Caenorhabditis elegans spt-5 (Transcription elongation factor SPT5) [Q21338]

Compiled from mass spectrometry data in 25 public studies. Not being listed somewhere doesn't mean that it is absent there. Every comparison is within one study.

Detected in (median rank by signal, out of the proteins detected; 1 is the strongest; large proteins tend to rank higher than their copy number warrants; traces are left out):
young adult	no. 690 of 5200 (2 studies, 320 to 1100)
whole animal	no. 1000 of 5000 (3 studies, 780 to 1600)
gonad	no. 790 of 2500 (1 study)
embryo	no. 880 of 1900 (1 study)
whole organism	no. 1400 of 4100 (6 studies, 1200 to 2000)
L4 larva	no. 1800 of 6000 (1 study)
whole body	no. 2100 of 5100 (7 studies, 1200 to 3000)
gravid adult	no. 1800 of 3400 (1 study)
dauer larva	no. 1900 of 3100 (1 study)

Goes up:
insoluble protein aggregates from Caenorhabditis elegans; day 6 vs day 0, wild type: 2.1× (n=3)
insoluble fraction of lysate from non-synchronized hsp-17 deletion Caenorhabditis elegans heated at 37 °C; added Hsp16.2 vs no added chaperone: 3× (n=4)
insoluble fraction of lysate from non-synchronized hsp-17 deletion Caenorhabditis elegans heated at 37 °C; added Sip1 vs no added chaperone: 1.9× (n=4)

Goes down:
whole daf-2(e1370) mutant Caenorhabditis elegans larvae; L3 larvae (exiting dauer) vs dauer larvae: 4.2× (n=3)

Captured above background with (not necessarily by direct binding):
streptavidin pull-downs from Caenorhabditis elegans worms; UFD-3 TurboID pull-down vs no TurboID control: 7.4× (n=3)
anti-OLLAS pull-downs from young adult Caenorhabditis elegans; RPB-9::OLLAS pull-down vs wild-type N2 control pull-down: 3.5× (n=4, technical repeats)

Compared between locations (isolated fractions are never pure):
Caenorhabditis elegans; gonad vs intestine, single-worm tissue: 16× higher (n=6)
Caenorhabditis elegans; gonad vs intestine, tissue pooled from five worms: 5.2× higher (n=4)